# Pseudomonas aeruginosa histidine kinase (retS) [Q9HUV7]

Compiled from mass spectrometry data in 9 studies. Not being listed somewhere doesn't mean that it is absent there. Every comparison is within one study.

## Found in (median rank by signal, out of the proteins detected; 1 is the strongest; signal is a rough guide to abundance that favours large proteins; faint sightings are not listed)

- cultured cells (Pseudomonas aeruginosa with Pseudomonas phage WCHPA-P1)	#1200 of 3400 (1 study)
- cultured cells (Pseudomonas aeruginosa with Pseudomonas phage phiKZ)	#1300 of 3300 (1 study)
- cultured cells	#1700 of 3500 (8 studies, middle half 1400 to 2000)

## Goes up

- carbenicillin (4 h) vs untreated 4 h control [Pseudomonas aeruginosa clinical isolate LESB58 grown in cation-adjusted Mueller-Hinton broth]: 2.9× (n=4)